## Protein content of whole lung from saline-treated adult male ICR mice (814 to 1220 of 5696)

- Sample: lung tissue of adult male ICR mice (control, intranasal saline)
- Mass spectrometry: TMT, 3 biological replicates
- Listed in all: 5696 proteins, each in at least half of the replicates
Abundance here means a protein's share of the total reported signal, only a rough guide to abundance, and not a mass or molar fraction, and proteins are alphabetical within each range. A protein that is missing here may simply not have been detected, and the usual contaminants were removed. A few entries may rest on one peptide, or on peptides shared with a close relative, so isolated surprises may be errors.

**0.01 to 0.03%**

| gene name | protein name |
| --- | --- |
| Abcd3 | ATP-binding cassette sub-family D member 3 |
| Ablim1 | Actin-binding LIM protein 1 |
| Abracl | Costars family protein ABRACL |
| Acad9 | Complex I assembly factor ACAD9, mitochondrial |
| Acads | Short-chain specific acyl-CoA dehydrogenase, mitochondrial |
| Acox1 | Peroxisomal acyl-coenzyme A oxidase 1 |
| Acp1 | Low molecular weight phosphotyrosine protein phosphatase |
| Acsf2 | Medium-chain acyl-CoA ligase ACSF2, mitochondrial |
| Acsl4 | Long-chain-fatty-acid--CoA ligase 4 |
| Actr2 | Actin-related protein 2 |
| Actr3 | Actin-related protein 3 |
| Acvrl1 | Activin receptor type-1-like |
| Acyp1 | Acylphosphatase-1 |
| Adam10 | Disintegrin and metalloproteinase domain-containing protein 10 |
| Add3 | Gamma-adducin |
| Adgre5 | Adhesion G protein-coupled receptor E5 |
| Afap1 | Actin filament-associated protein 1 |
| Ahcy | Adenosylhomocysteinase |
| Akap12 | A-kinase anchor protein 12 |
| Akap5 | A-kinase anchor protein 5 |
| Akap9 | A-kinase anchor protein 9 |
| Akr1e2 | 1,5-anhydro-D-fructose reductase |
| Aldh3b1 | Aldehyde dehydrogenase family 3 member B1 |
| Aldh7a1 | Alpha-aminoadipic semialdehyde dehydrogenase |
| Alox5ap | Arachidonate 5-lipoxygenase-activating protein |
| Anxa7 | Annexin A7 |
| Ap1b1 | AP-1 complex subunit beta-1 |
| Ap1g1 | AP-1 complex subunit gamma-1 |
| Ap2m1 | AP-2 complex subunit mu |
| Ap2s1 | AP-2 complex subunit sigma |
| Apeh | Acylamino-acid-releasing enzyme |
| Apoa2 | Apolipoprotein A-II |
| Arcn1 | Coatomer subunit delta |
| Arf6 | ADP-ribosylation factor 6 |
| Arhgap45 | Rho GTPase-activating protein 45 |
| Arhgdib | Rho GDP-dissociation inhibitor 2 |
| Arhgef2 | Rho guanine nucleotide exchange factor 2 |
| Arhgef7 | Rho guanine nucleotide exchange factor 7 |
| Arl1 | ADP-ribosylation factor-like protein 1 |
| Arpc5l | Actin-related protein 2/3 complex subunit 5-like protein |
| Asap2 | Arf-GAP with SH3 domain, ANK repeat and PH domain-containing protein 2 |
| Atp2a2 | Sarcoplasmic/endoplasmic reticulum calcium ATPase 2 |
| Atp2a3 | Sarcoplasmic/endoplasmic reticulum calcium ATPase 3 |
| Atp5f1d | ATP synthase F(1) complex subunit delta, mitochondrial |
| Atp6v1a | V-type proton ATPase catalytic subunit A |
| Bak1 | Bcl-2 homologous antagonist/killer |
| Baz2a | Bromodomain adjacent to zinc finger domain protein 2A |
| Bcap31 | B-cell receptor-associated protein 31 |
| Blmh | Bleomycin hydrolase |
| Blvrb | Flavin reductase (NADPH) |
| Bphl | Serine hydrolase BPHL |
| Brd4 | Bromodomain-containing protein 4 |
| Bzw1 | eIF5-mimic protein 2 |
| C9 | Complement component C9 |
| Cadm1 | Cell adhesion molecule 1 |
| Carhsp1 | Calcium-regulated heat stable protein 1 |
| Carmil1 | F-actin-uncapping protein LRRC16A |
| Cask | Peripheral plasma membrane protein CASK |
| Cast | Calpastatin |
| Cbr1 | Carbonyl reductase [NADPH] 1 |
| Ccar1 | Cell division cycle and apoptosis regulator protein 1 |
| Ccdc47 | PAT complex subunit CCDC47 |
| Cct2 | T-complex protein 1 subunit beta |
| Cct5 | T-complex protein 1 subunit epsilon |
| Cd74 | H-2 class II histocompatibility antigen gamma chain |
| Cdc42bpb | Serine/threonine-protein kinase MRCK beta |
| Cept1 | Choline/ethanolaminephosphotransferase 1 |
| Cggbp1 | CGG triplet repeat-binding protein 1 |
| Cgn | Cingulin |
| Chd4 | Chromodomain-helicase-DNA-binding protein 4 |
| Cisd2 | CDGSH iron-sulfur domain-containing protein 2 |
| Ckb | Creatine kinase B-type |
| Clcn4 | H(+)/Cl(-) exchange transporter 4 |
| Clic4 | Chloride intracellular channel protein 4 |
| Cnn2 | Calponin-2 |
| Coasy | Bifunctional coenzyme A synthase |
| Col11a1 | Collagen alpha-1(XI) chain |
| Colgalt1 | Procollagen galactosyltransferase 1 |
| Comt | Catechol O-methyltransferase |
| Coro1c | Coronin-1C |
| Cox4i1 | Cytochrome c oxidase subunit 4 isoform 1, mitochondrial |
| Cp | Ceruloplasmin |
| Cpne3 | Copine-3 |
| Cpne8 | Copine-8 |
| Cpq | Carboxypeptidase Q |
| Crat | Carnitine O-acetyltransferase |
| Cs | Citrate synthase, mitochondrial |
| Csde1 | Cold shock domain-containing protein E1 |
| Csk | Tyrosine-protein kinase CSK |
| Csnk1a1 | Casein kinase I isoform alpha |
| Csnk2b | Casein kinase II subunit beta |
| Ctsc | Dipeptidyl peptidase 1 |
| Ctsh | Pro-cathepsin H |
| Ctss | Cathepsin S |
| Ctsz | Cathepsin Z |
| Cttn | Src substrate cortactin |
| Cux1 | Protein CASP |
| Cycs | Cytochrome c, somatic |
| Cyp2s1 | Cytochrome P450 2S1 |
| Czib | CXXC motif containing zinc binding protein |
| Dazap1 | DAZ-associated protein 1 |
| Dbt | Lipoamide acyltransferase component of branched-chain alpha-keto acid dehydrogenase complex, mitochondrial |
| Dctn1 | Dynactin subunit 1 |
| Ddx1 | ATP-dependent RNA helicase DDX1 |
| Ddx39b | Spliceosome RNA helicase Ddx39b |
| Ddx3x | ATP-dependent RNA helicase DDX3X |
| Ddx46 | Probable ATP-dependent RNA helicase DDX46 |
| Ddx6 | Probable ATP-dependent RNA helicase DDX6 |
| Dennd3 | DENN domain-containing protein 3 |
| Diaph2 | Protein diaphanous homolog 2 |
| Dlat | Dihydrolipoyllysine-residue acetyltransferase component of pyruvate dehydrogenase complex, mitochondrial |
| Dld | Dihydrolipoyl dehydrogenase, mitochondrial |
| Dnajc8 | DnaJ homolog subfamily C member 8 |
| Dnm2 | Dynamin-2 |
| Dpep1 | Dipeptidase 1 |
| Ear3 | Eosinophil cationic-type ribonuclease 3 |
| Eci1 | Enoyl-CoA delta isomerase 1, mitochondrial |
| Efhd2 | EF-hand domain-containing protein D2 |
| Eif1 | Eukaryotic translation initiation factor 1 |
| Eif2s2 | Eukaryotic translation initiation factor 2 subunit 2 |
| Eif3e | Eukaryotic translation initiation factor 3 subunit E |
| Eif4b | Eukaryotic translation initiation factor 4B |
| Eif4e | Eukaryotic translation initiation factor 4E |
| Eif4g1 | Eukaryotic translation initiation factor 4 gamma 1 |
| Eif4g2 | Eukaryotic translation initiation factor 4 gamma 2 |
| Enah | Protein enabled homolog |
| Erh | Enhancer of rudimentary homolog |
| Erlin2 | Erlin-2 |
| Erp29 | Endoplasmic reticulum resident protein 29 |
| Erp44 | Endoplasmic reticulum resident protein 44 |
| Ewsr1 | RNA-binding protein EWS |
| Fah | Fumarylacetoacetase |
| Fam162a | Protein FAM162A |
| Farp1 | FERM, ARHGEF and pleckstrin domain-containing protein 1 |
| Fis1 | Mitochondrial fission 1 protein |
| Fkbp3 | Peptidyl-prolyl cis-trans isomerase FKBP3 |
| Flot1 | Flotillin-1 |
| Fn1 | Fibronectin |
| Ftl1 | Ferritin light chain 1 |
| Galk1 | Galactokinase |
| Ganab | Neutral alpha-glucosidase AB |
| Gar1 | H/ACA ribonucleoprotein complex subunit 1 |
| Gars1 | Glycine--tRNA ligase |
| Gbp7 | Guanylate-binding protein 7 |
| Gclc | Glutamate--cysteine ligase catalytic subunit |
| Gcn1 | Stalled ribosome sensor GCN1 |
| Glod4 | Glyoxalase domain-containing protein 4 |
| Gna13 | Guanine nucleotide-binding protein subunit alpha-13 |
| Gnai3 | Guanine nucleotide-binding protein G(i) subunit alpha-3 |
| Gnao1 | Guanine nucleotide-binding protein G(o) subunit alpha |
| Gnas | Guanine nucleotide-binding protein G(s) subunit alpha isoforms short |
| Golim4 | Golgi integral membrane protein 4 |
| Gpd2 | Glycerol-3-phosphate dehydrogenase, mitochondrial |
| Gphn | Gephyrin |
| Gpm6a | Neuronal membrane glycoprotein M6-a |
| Gsk3b | Glycogen synthase kinase-3 beta |
| Gsto1 | Glutathione S-transferase omega-1 |
| Gucy1b1 | Guanylate cyclase soluble subunit beta-1 |
| H6pd | GDH/6PGL endoplasmic bifunctional protein |
| Hcfc1 | Host cell factor 1 |
| Hebp1 | Heme-binding protein 1 |
| Hibch | 3-hydroxyisobutyryl-CoA hydrolase, mitochondrial |
| Hmga1 | High mobility group protein HMG-I/HMG-Y |
| Hmgn1 | Non-histone chromosomal protein HMG-14 |
| Hnrnpa0 | Heterogeneous nuclear ribonucleoprotein A0 |
| Hnrnpc | Heterogeneous nuclear ribonucleoproteins C1/C2 |
| Hnrnpll | Heterogeneous nuclear ribonucleoprotein L-like |
| Hp1bp3 | Heterochromatin protein 1-binding protein 3 |
| Hsd17b10 | 3-hydroxyacyl-CoA dehydrogenase type-2 |
| Hsd17b12 | Very-long-chain 3-oxoacyl-CoA reductase |
| Hspa4l | Heat shock 70 kDa protein 4L |
| Hspa9 | Stress-70 protein, mitochondrial |
| Hsph1 | Heat shock protein 105 kDa |
| Iah1 | Isoamyl acetate-hydrolyzing esterase 1 homolog |
| Icam2 | Intercellular adhesion molecule 2 |
| Idh3g | Isocitrate dehydrogenase [NAD] subunit gamma 1, mitochondrial |
| Idi1 | Isopentenyl-diphosphate Delta-isomerase 1 |
| Igkc | Immunoglobulin kappa constant |
| Impdh1 | Inosine-5'-monophosphate dehydrogenase 1 |
| Inhca | Inhibitor of carbonic anhydrase |
| Inpp5b | Type II inositol 1,4,5-trisphosphate 5-phosphatase |
| Irgm1 | Immunity-related GTPase family M protein 1 |
| Itga3 | Integrin alpha-3 |
| Itpr3 | Inositol 1,4,5-trisphosphate-gated calcium channel ITPR3 |
| Jup | Junction plakoglobin |
| Kank3 | KN motif and ankyrin repeat domain-containing protein 3 |
| Kdelr1 | ER lumen protein-retaining receptor 1 |
| Khsrp | Far upstream element-binding protein 2 |
| Kpna3 | Importin subunit alpha-4 |
| Kpnb1 | Importin subunit beta-1 |
| Kras | GTPase KRas |
| Lama5 | Laminin subunit alpha-5 |
| Lamb1 | Laminin subunit beta-1 |
| Lamc2 | Laminin subunit gamma-2 |
| Lcn2 | Neutrophil gelatinase-associated lipocalin |
| Letm1 | Mitochondrial proton/calcium exchanger protein |
| Lgals3 | Galectin-3 |
| Lpcat1 | Lysophosphatidylcholine acyltransferase 1 |
| Lrp1 | Prolow-density lipoprotein receptor-related protein 1 |
| Lrpprc | Leucine-rich PPR motif-containing protein, mitochondrial |
| Lrrc57 | Leucine-rich repeat-containing protein 57 |
| Lrrn4 | Leucine-rich repeat neuronal protein 4 |
| Ltf | Lactotransferrin |
| Lxn | Latexin |
| Ly6a | Lymphocyte antigen 6A-2/6E-1 |
| Ly6c1 | Lymphocyte antigen 6C1 |
| Magt1 | Dolichyl-diphosphooligosaccharide--protein glycosyltransferase subunit MAGT1 |
| Maoa | Amine oxidase [flavin-containing] A |
| Map2k4 | Dual specificity mitogen-activated protein kinase kinase 4 |
| Mapk1 | Mitogen-activated protein kinase 1 |
| Mapk14 | Mitogen-activated protein kinase 14 |
| Mapk3 | Mitogen-activated protein kinase 3 |
| Mapt | Microtubule-associated protein tau |
| Mesd | LRP chaperone MESD |
| Mfge8 | Lactadherin |
| Mgst3 | Glutathione S-transferase 3, mitochondrial |
| Mme | Neprilysin |
| Mospd2 | Motile sperm domain-containing protein 2 |
| Mpc1 | Mitochondrial pyruvate carrier 1 |
| Mtdh | Protein LYRIC |
| Myo1e | Unconventional myosin-Ie |
| Nceh1 | Neutral cholesterol ester hydrolase 1 |
| Nckap1 | Nck-associated protein 1 |
| Ncstn | Nicastrin |
| Ndufa13 | NADH dehydrogenase [ubiquinone] 1 alpha subcomplex subunit 13 |
| Ndufa6 | NADH dehydrogenase [ubiquinone] 1 alpha subcomplex subunit 6 |
| Ndufb7 | NADH dehydrogenase [ubiquinone] 1 beta subcomplex subunit 7 |
| Ndufs1 | NADH-ubiquinone oxidoreductase 75 kDa subunit, mitochondrial |
| Ndufs3 | NADH dehydrogenase [ubiquinone] iron-sulfur protein 3, mitochondrial |
| Ndufs4 | NADH dehydrogenase [ubiquinone] iron-sulfur protein 4, mitochondrial |
| Ndufs6 | NADH dehydrogenase [ubiquinone] iron-sulfur protein 6, mitochondrial |
| Nherf1 | Na(+)/H(+) exchange regulatory cofactor NHE-RF1 |
| Nherf2 | Na(+)/H(+) exchange regulatory cofactor NHE-RF2 |
| Niban1 | Protein Niban 1 |
| Nipsnap3b | Protein NipSnap homolog 3B |
| Nisch | Nischarin |
| Nnt | NAD(P) transhydrogenase, mitochondrial |
| Nqo2 | Ribosyldihydronicotinamide dehydrogenase [quinone] |
| Nsf | Vesicle-fusing ATPase |
| Nt5e | 5'-nucleotidase |
| Nup54 | Nuclear pore complex protein Nup54 |
| Opa1 | Dynamin-like GTPase OPA1, mitochondrial |
| P03987 | Ig gamma-3 chain C region |
| Pa2g4 | Proliferation-associated protein 2G4 |
| Paics | Bifunctional phosphoribosylaminoimidazole carboxylase/phosphoribosylaminoimidazole succinocarboxamide synthetase |
| Palld | Palladin |
| Palm | Paralemmin-1 |
| Pard6b | Partitioning defective 6 homolog beta |
| Pcca | Propionyl-CoA carboxylase alpha chain, mitochondrial |
| Pdcd5 | Programmed cell death protein 5 |
| Pdia5 | Protein disulfide-isomerase A5 |
| Pdlim1 | PDZ and LIM domain protein 1 |
| Pds5b | Sister chromatid cohesion protein PDS5 homolog B |
| Pef1 | Peflin |
| Pfdn6 | Prefoldin subunit 6 |
| Pgm2 | Phosphopentomutase |
| Phb2 | Prohibitin-2 |
| Pitpnb | Phosphatidylinositol transfer protein beta isoform |
| Pkn1 | Serine/threonine-protein kinase N1 |
| Pltp | Phospholipid transfer protein |
| Pon1 | Serum paraoxonase/arylesterase 1 |
| Ppid | Peptidyl-prolyl cis-trans isomerase D |
| Ppp1r12a | Protein phosphatase 1 regulatory subunit 12A |
| Ppt1 | Palmitoyl-protein thioesterase 1 |
| Praf2 | PRA1 family protein 2 |
| Prdx4 | Peroxiredoxin-4 |
| Prg2 | Bone marrow proteoglycan |
| Prkag1 | 5'-AMP-activated protein kinase subunit gamma-1 |
| Prpf8 | Pre-mRNA-processing-splicing factor 8 |
| Psat1 | Phosphoserine aminotransferase |
| Psma3 | Proteasome subunit alpha type-3 |
| Psmb10 | Proteasome subunit beta type-10 |
| Psmc2 | 26S proteasome regulatory subunit 7 |
| Psmc4 | 26S proteasome regulatory subunit 6B |
| Psmd11 | 26S proteasome non-ATPase regulatory subunit 11 |
| Psmd13 | 26S proteasome non-ATPase regulatory subunit 13 |
| Psmd5 | 26S proteasome non-ATPase regulatory subunit 5 |
| Psmd6 | 26S proteasome non-ATPase regulatory subunit 6 |
| Psmd8 | 26S proteasome non-ATPase regulatory subunit 8 |
| Ptgr1 | Prostaglandin reductase 1 |
| Ptgr3 | Prostaglandin reductase-3 |
| Ptk7 | Inactive tyrosine-protein kinase 7 |
| Ptp4a2 | Protein tyrosine phosphatase type IVA 2 |
| Ptpra | Receptor-type tyrosine-protein phosphatase alpha |
| Pxn | Paxillin |
| Pygb | Glycogen phosphorylase, brain form |
| Pygm | Glycogen phosphorylase, muscle form |
| Qdpr | Dihydropteridine reductase |
| Rab18 | Ras-related protein Rab-18 |
| Rab2a | Ras-related protein Rab-2A |
| Ranbp1 | Ran-specific GTPase-activating protein |
| Rap2c | Ras-related protein Rap-2c |
| Rbbp4 | Histone-binding protein RBBP4 |
| Rbm10 | RNA-binding protein 10 |
| Rbpms | RNA-binding protein with multiple splicing |
| Rexo2 | Oligoribonuclease, mitochondrial |
| Rhog | Rho-related GTP-binding protein RhoG |
| Rnh1 | Ribonuclease inhibitor |
| Rpl13a | Large ribosomal subunit protein uL13 |
| Rpl14 | Large ribosomal subunit protein eL14 |
| Rpl30 | Large ribosomal subunit protein eL30 |
| Rpl32 | Large ribosomal subunit protein eL32 |
| Rpl36a | Large ribosomal subunit protein eL42 |
| Rpl37a | Large ribosomal subunit protein eL43 |
| Rpl4 | Large ribosomal subunit protein uL4 |
| Rps14 | Small ribosomal subunit protein uS11 |
| Rps17 | Small ribosomal subunit protein eS17 |
| Rps19 | Small ribosomal subunit protein eS19 |
| Rps27l | Small ribosomal subunit protein eS27-like |
| Rps29 | Small ribosomal subunit protein uS14 |
| Rps6ka1 | Ribosomal protein S6 kinase alpha-1 |
| Rtn4 | Reticulon-4 |
| Ruvbl1 | RuvB-like 1 |
| S100a4 | Protein S100-A4 |
| Sars1 | Serine--tRNA ligase, cytoplasmic |
| Scarb2 | Lysosome membrane protein 2 |
| Scly | Selenocysteine lyase |
| Scrn1 | Secernin-1 |
| Sdhd | Succinate dehydrogenase [ubiquinone] cytochrome b small subunit, mitochondrial |
| Sec11a | Signal peptidase complex catalytic subunit SEC11A |
| Sec62 | Translocation protein SEC62 |
| Seh1l | Nucleoporin SEH1 |
| Septin11 | Septin-11 |
| Septin8 | Septin-8 |
| Septin9 | Septin-9 |
| Serbp1 | SERPINE1 mRNA-binding protein 1 |
| Serpina3n | Serine protease inhibitor A3N |
| Serpinb1a | Leukocyte elastase inhibitor A |
| Serpind1 | Heparin cofactor 2 |
| Serping1 | Plasma protease C1 inhibitor |
| Sfpq | Splicing factor, proline- and glutamine-rich |
| Sftpd | Pulmonary surfactant-associated protein D |
| Sgo2a | Shugoshin 2A |
| Skic8 | Superkiller complex protein 8 |
| Slc25a20 | Mitochondrial carnitine/acylcarnitine carrier protein |
| Slc3a2 | Amino acid transporter heavy chain SLC3A2 |
| Slc43a1 | Large neutral amino acids transporter small subunit 3 |
| Slc44a1 | Choline transporter-like protein 1 |
| Slc44a2 | Choline transporter-like protein 2 |
| Slc4a1 | Band 3 anion transport protein |
| Slco2a1 | Solute carrier organic anion transporter family member 2A1 |
| Slk | STE20-like serine/threonine-protein kinase |
| Smc1a | Structural maintenance of chromosomes protein 1A |
| Snca | Alpha-synuclein |
| Sncb | Beta-synuclein |
| Snrpd2 | Small nuclear ribonucleoprotein Sm D2 |
| Soat1 | Sterol O-acyltransferase 1 |
| Spcs2 | Signal peptidase complex subunit 2 |
| Src | Proto-oncogene tyrosine-protein kinase Src |
| Srrm1 | Serine/arginine repetitive matrix protein 1 |
| Srrt | Serrate RNA effector molecule homolog |
| Srsf2 | Serine/arginine-rich splicing factor 2 |
| Srsf3 | Serine/arginine-rich splicing factor 3 |
| Ssb | Lupus La protein homolog |
| Stag2 | Cohesin subunit SA-2 |
| Stoml2 | Stomatin-like protein 2, mitochondrial |
| Stt3a | Dolichyl-diphosphooligosaccharide--protein glycosyltransferase subunit STT3A |
| Stx7 | Syntaxin-7 |
| Stx8 | Syntaxin-8 |
| Sucla2 | Succinate--CoA ligase [ADP-forming] subunit beta, mitochondrial |
| Suclg2 | Succinate--CoA ligase [GDP-forming] subunit beta, mitochondrial |
| Supt16h | FACT complex subunit SPT16 |
| Supt6h | Transcription elongation factor SPT6 |
| Swap70 | Switch-associated protein 70 |
| Tap2 | Antigen peptide transporter 2 |
| Tapbp | Tapasin |
| Tgfb1i1 | Transforming growth factor beta-1-induced transcript 1 protein |
| Thbs1 | Thrombospondin-1 |
| Thumpd3 | tRNA (guanine(6)-N(2))-methyltransferase THUMP3 |
| Tjp1 | Tight junction protein 1 |
| Tln2 | Talin-2 |
| Tm9sf2 | Transmembrane 9 superfamily member 2 |
| Tm9sf3 | Transmembrane 9 superfamily member 3 |
| Tm9sf4 | Transmembrane 9 superfamily member 4 |
| Tmed2 | Transmembrane emp24 domain-containing protein 2 |
| Tmed4 | Transmembrane emp24 domain-containing protein 4 |
| Tmem109 | Voltage-gated monoatomic cation channel TMEM109 |
| Tmem176a | Transmembrane protein 176A |
| Tmem43 | Transmembrane protein 43 |
| Tomm70 | Mitochondrial import receptor subunit TOM70 |
| Tpd52l2 | Tumor protein D54 |
| Tpr | Nucleoprotein TPR |
| Trappc5 | Trafficking protein particle complex subunit 5 |
| Tsn | Translin |
| Ttll12 | Tubulin--tyrosine ligase-like protein 12 |
| Tubb2a | Tubulin beta-2A chain |
| Txlna | Alpha-taxilin |
| Txndc5 | Thioredoxin domain-containing protein 5 |
| Ube2h | Ubiquitin-conjugating enzyme E2 H |
| Ubxn4 | UBX domain-containing protein 4 |
| Ufc1 | Ubiquitin-fold modifier-conjugating enzyme 1 |
| Ufd1 | Ubiquitin recognition factor in ER-associated degradation protein 1 |
| Ufm1 | Ubiquitin-fold modifier 1 |
| Ugt1a6 | UDP-glucuronosyltransferase 1A6 |
| Uqcrc2 | Cytochrome b-c1 complex subunit 2, mitochondrial |
| Vbp1 | Prefoldin subunit 3 |
| Vkorc1 | Vitamin K epoxide reductase complex subunit 1 |
| Vps11 | Vacuolar protein sorting-associated protein 11 homolog |
| Vps4b | Vacuolar protein sorting-associated protein 4B |
| Vps52 | Vacuolar protein sorting-associated protein 52 homolog |
| Vwa5a | von Willebrand factor A domain-containing protein 5A |
| Wdfy1 | WD repeat and FYVE domain-containing protein 1 |
| Xpnpep1 | Xaa-Pro aminopeptidase 1 |
| Xpo1 | Exportin-1 |
| Ywhab | 14-3-3 protein beta/alpha |
| Zmpste24 | CAAX prenyl protease 1 homolog |
| Zpr1 | Zinc finger protein ZPR1 |